Title: CEP170 (Centrosomal protein 170), Equus caballus

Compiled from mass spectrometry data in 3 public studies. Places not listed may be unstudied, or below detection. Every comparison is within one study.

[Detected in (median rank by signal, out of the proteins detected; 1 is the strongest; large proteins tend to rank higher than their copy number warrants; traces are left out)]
* myofibroblasts: rank 1400 of 3200 (1 study)
* superficial digital flexor tendon: rank 2900 of 4600 (1 study)
* right atrium: rank 3100 of 4800 (1 study)
* right ventricle: rank 3100 of 4600 (1 study)